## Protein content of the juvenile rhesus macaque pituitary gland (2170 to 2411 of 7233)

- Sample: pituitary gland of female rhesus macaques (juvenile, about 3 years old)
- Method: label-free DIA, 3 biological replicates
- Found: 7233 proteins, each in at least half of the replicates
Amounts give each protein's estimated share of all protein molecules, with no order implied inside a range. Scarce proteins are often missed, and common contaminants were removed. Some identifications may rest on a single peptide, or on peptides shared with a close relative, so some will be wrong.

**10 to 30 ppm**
- A0A1D5Q1X9
- A0A1D5Q5D5
- A0A1D5Q5J0
- A0A1D5Q629
- A0A1D5Q8Z6
- A0A1D5Q953
- A0A1D5QB80
- A0A1D5QBV0
- A0A1D5QDE4
- A0A1D5QF89
- A0A1D5QGY9
- A0A1D5QJG0
- A0A1D5QKT2
- A0A1D5QLA4
- A0A1D5QNU0
- A0A1D5QS28
- A0A1D5QTZ3
- A0A1D5QWJ8
- A0A1D5QYN4
- A0A1D5QZX6
- A0A1D5R0S2
- A0A1D5R3Z1
- A0A1D5R519
- A0A1D5R544
- A0A1D5R620
- A0A1D5RAV0
- A0A1D5RB13
- A0A1D5RE25
- A0A1D5RFU5
- Acetyl-CoA acetyltransferase 2 (ACAT2)
- Lysosomal acid phosphatase (ACP2)
- Afamin (AFM)
- Protein argonaute-3 (AGO3)
- Aldo-keto reductase family 1 member C1 (AKR1C1)
- 10-formyltetrahydrofolate dehydrogenase (ALDH1L1)
- AP-1 complex subunit mu-1 (AP1M1)
- AP-3 complex subunit beta (AP3B1)
- AP-3 complex subunit beta (AP3B2)
- Apolipoprotein C-II (APOC2)
- Rho GTPase-activating protein 17 (ARHGAP17)
- cAMP-regulated phosphoprotein 19 (ARPP19)
- Tether containing UBX domain for GLUT4 (ASPSCR1)
- ATP synthase membrane subunit j (ATP5MJ)
- V-type proton ATPase subunit (ATP6V0D2)
- BET1-like protein (BET1L)
- Mitochondrial import inner membrane translocase subunit (BTK)
- Caveolae associated protein 1 (CAVIN1)
- Coiled-coil domain containing 134 (CCDC134)
- CD74 molecule (CD74)
- Cadherin-2 (CDH2)
- Cyclin-dependent kinase 5 (CDK5)
- CDK5 regulatory subunit-associated protein 3 (CDK5RAP3)
- Cell growth regulator with EF hand domain protein 1 (CGREF1)
- Anamorsin (CIAPIN1)
- CLPTM1 regulator of GABA type A receptor forward trafficking (CLPTM1)
- COX assembly mitochondrial protein (CMC2)
- Contactin-1 (CNTN1)
- Coronin (CORO1C)
- Cytochrome c oxidase subunit 8 (COX8A)
- Ceruloplasmin (CP)
- Acyl-CoA-binding protein (DBI)
- RNA helicase (DHX38)
- DnaJ heat shock protein family (Hsp40) member B1 (DNAJB1)
- Mitochondrial import inner membrane translocase subunit TIM14 (DNAJC19)
- Dolichol-phosphate mannosyltransferase subunit 1 (DPM1)
- Cytoplasmic dynein 1 intermediate chain 1 (DYNC1I1)
- Eukaryotic translation elongation factor 1 epsilon-1 (EEF1E1)
- MICOS complex subunit MIC10 (EGK_00315)
- Translin-associated protein X (EGK_02132)
- Endoplasmic reticulum-Golgi intermediate compartment protein (EGK_02462)
- Mitochondrial antiviral-signaling protein (EGK_02625)
- Sulfotransferase (EGK_03131)
- ATP-binding cassette sub-family B member 6 (EGK_04815)
- Collagen alpha-3(VI) chain (EGK_04932)
- Cystatin-6 (EGK_05984)
- Dr1-associated corepressor (EGK_05989)
- Vacuolar protein sorting-associated protein 11 homolog (EGK_06975)
- Signal transducer and activator of transcription (EGK_08731)
- Golgi SNAP receptor complex member 2 (EGK_08838)
- Basigin (EGK_09812)
- AP-1 complex subunit mu-2 (EGK_10105)
- DnaJ homolog subfamily A member 3, mitochondrial (EGK_12449)
- Serine/threonine-protein phosphatase CPPED1 (EGK_12517)
- Uncharacterized protein (EGK_12540)
- General transcription factor II-I (EGK_13616)
- Adenosine 3'-phospho 5'-phosphosulfate transporter 1 (EGK_14957)
- Alpha-L-fucosidase (EGK_15287)
- Protein deacetylase HDAC6 (EGK_20470)
- Ig-like domain-containing protein (EGK_21164)
- Translation initiation factor eIF2B subunit gamma (EIF2B3)
- Elastase, neutrophil expressed (ELANE)
- Elongator complex protein 1 (ELP1)
- ER membrane protein complex subunit 6 (EMC6)
- Glycerophosphocholine cholinephosphodiesterase ENPP6 (ENPP6)
- Alpha-endosulfine (ENSA)
- Epidermal growth factor receptor substrate 15-like 1 (EPS15L1)
- 2-oxoisovalerate dehydrogenase subunit alpha (ERICH4)
- F6QPG9
- F6VB85
- F6VSH3
- F6W8L6
- F6WB73
- F6XVG6
- F6Y5F5
- F6YYC4
- F6Z2X9
- F7BTC4
- F7CDQ0
- F7CYX8
- F7EEB8
- F7H0J5
- F7HSA4
- FAS-associated factor 2 (FAF2)
- Fibulin-1 (FBLN1)
- peptidylprolyl isomerase (FKBP1A)
- peptidylprolyl isomerase (FKBP7)
- Protein Dr1 (FNBP1L)
- Fibronectin type-III domain-containing protein 3A (FNDC3A)
- FRAS1-related extracellular matrix protein 2 (FREM2)
- Glycerol-3-phosphate dehydrogenase [NAD(+)] (G7N6Y5)
- Beta-galactosidase-1-like protein (GLB1L)
- Bifunctional UDP-N-acetylglucosamine 2-epimerase/N-acetylmannosamine kinase (GNE)
- Guanine nucleotide-binding protein subunit gamma (GNG5)
- Golgin subfamily A member 5 (GOLGA5)
- Ral transcription factor IIA subunit 1 (GTF2A1)
- H9ENV5
- H9FRU4
- H9H423
- Hepatocyte growth factor-regulated tyrosine kinase substrate (HGS)
- Heat shock-related 70 kDa protein 2 (HSPA2)
- Protein HTATIP2 (HTATIP2)
- I2CYV6
- Protein-S-isoprenylcysteine O-methyltransferase (ICMT)
- Insulin-like growth factor-binding protein 5 (IGFBP5)
- IK cytokine (IK)
- Interleukin-17 receptor D (IL17RD)
- Importin 4 (IPO4)
- Iron-sulfur cluster assembly 1 homolog, mitochondrial (ISCA1)
- Iron-sulfur cluster assembly enzyme ISCU (ISCU)
- Inter-alpha-trypsin inhibitor heavy chain 2 (ITIH2)
- Inter-alpha-trypsin inhibitor heavy chain H5 isoform 1 (ITIH5)
- Inosine triphosphate pyrophosphatase (ITPA)
- Fragile site-associated protein (KIAA1109)
- Kinesin-like protein (KIF2A)
- LanC-like protein 2 (LANCL2)
- Leucine carboxyl methyltransferase 1 (LCMT1)
- Probable D-lactate dehydrogenase, mitochondrial (LDHD)
- Galectin-3-binding protein (LGALS3BP)
- Protein lin-7 homolog (LIN7C)
- Large ribosomal subunit protein mL62 (LOC706710)
- Alcohol dehydrogenase 1B (class I), beta polypeptide (LOC711061)
- Latexin (LXN)
- MAM domain-containing protein 2 (MAMDC2)
- MHC class II antigen (Mamu-DRB)
- Multiple coagulation factor deficiency 2, ER cargo receptor complex subunit (MCFD2)
- Migration and invasion enhancer 1 (MIEN1)
- Large ribosomal subunit protein bL17m (MRPL17)
- S-methyl-5'-thioadenosine phosphorylase (MTAP)
- Unconventional myosin-Ib (MYO1B)
- Nucleosome assembly protein 1 like 4 (NAP1L4)
- Nibrin (NBN)
- NADH dehydrogenase [ubiquinone] 1 alpha subcomplex assembly factor 3 (NDUFAF3)
- NADH:ubiquinone oxidoreductase subunit V3 (NDUFV3)
- Nipped-B protein (NIPBL)
- Nipsnap homolog 3B (NIPSNAP3B)
- Neuronal cell adhesion molecule (NRCAM)
- Cytosolic purine 5'-nucleotidase (NT5C2)
- Cytosolic Fe-S cluster assembly factor NUBP1 (NUBP1)
- ADP-sugar pyrophosphatase (NUDT5)
- Nucleoporin 205 (NUP205)
- Nuclear pore membrane glycoprotein 210 (NUP210)
- Protein-arginine deiminase (PADI2)
- Bifunctional 3'-phosphoadenosine 5'-phosphosulfate synthase 1 (PAPSS1)
- Procollagen C-endopeptidase enhancer 2 (PCOLCE2)
- Retinal rod rhodopsin-sensitive cGMP 3',5'-cyclic phosphodiesterase subunit delta (PDE6D)
- Astrocytic phosphoprotein PEA-15 (PEA15)
- Phosphoacetylglucosamine mutase (PGM3)
- Pirin (PIR)
- Phospholipase C delta 1 (PLCD1)
- Phosphomannomutase (PMM2)
- Pinin (PNN)
- Podocan (PODN)
- Protein O-glucosyltransferase 1 (POGLUT1)
- DNA-directed RNA polymerase subunit (POLR2A)
- Paraoxonase (PON2)
- Phosphopantothenate--cysteine ligase (PPCS)
- Protein phosphatase 1A (PPM1A)
- cAMP-dependent protein kinase type I-alpha regulatory subunit (PRKAR1A)
- Proline dehydrogenase (PRODH)
- U4/U6 small nuclear ribonucleoprotein Prp31 (PRPF31)
- U4/U6 small nuclear ribonucleoprotein Prp4 (PRPF4)
- Pre-mRNA-processing factor 6 (PRPF6)
- Protein prune homolog 2 (PRUNE2)
- Peroxiredoxin-like 2A (PRXL2A)
- Proteasome subunit beta (PSMB9)
- Proteasome inhibitor PI31 subunit (PSMF1)
- small monomeric GTPase (RAB8B)
- RAD21 cohesin complex component (RAD21)
- Ran GTPase-activating protein 1 (RANGAP1)
- Ribonucleoprotein PTB-binding 1 (RAVER1)
- Protein RCC2 (RCC2)
- Rho-related GTP-binding protein RhoG (RHOG)
- Ribosomal protein S6 kinase (RPS6KA3)
- Phosphatidylinositol-3-phosphatase SAC1 (SACM1L)
- Histone deacetylase complex subunit SAP18 (SAP18)
- 45 kDa calcium-binding protein (SDF4)
- Protein transport protein Sec61 subunit beta (SEC61B)
- Selenide, water dikinase 1 (SEPHS1)
- Serine incorporator 1 (SERINC1)
- Sarcoglycan delta (SGCD)
- Amino acid transporter (SLC1A4)
- Acetyl-coenzyme A transporter 1 (SLC33A1)
- Multifunctional fusion protein (SNAP25)
- Beta-synuclein (SNCB)
- Small nuclear ribonucleoprotein polypeptide B2 (SNRPB2)
- Beta-1-syntrophin (SNTB1)
- SNW domain-containing protein 1 (SNW1)
- Sorting nexin-17 (SNX17)
- Sorting nexin-2 (SNX2)
- Sorting nexin (SNX5)
- C-Jun-amino-terminal kinase-interacting protein 4 (SPAG9)
- Spondin-1 (SPON1)
- Splicing regulatory glutamic acid and lysine rich protein 1 (SREK1)
- protein-serine/threonine phosphatase (SSH3)
- Synapsin-1 (SYN1)
- SZT2 subunit of KICSTOR complex (SZT2)
- Transducin beta like 2 (TBL2)
- Transforming growth factor-beta-induced protein ig-h3 (TGFBI)
- Metalloproteinase inhibitor 3 (TIMP3)
- Tubulointerstitial nephritis antigen-like isoform 1 (TINAGL1)
- Tropomodulin-3 (TMOD3)
- thioredoxin-disulfide reductase (NADPH) (TXNRD2)
- Uroporphyrinogen decarboxylase (UROD)
- ubiquitinyl hydrolase 1 (USP11)
- Vacuolar protein sorting-associated protein 29 (VPS29)
- vesicle-fusing ATPase (VPS4B)
- WAP four-disulfide core domain protein 1 (WFDC1)
- p125 (XPC)
- Exportin-7 (XPO7)
- Tyrosine--tRNA ligase (YARS1)
- CAAX prenyl protease (ZMPSTE24)
- Zinc finger protein 428 (ZNF428)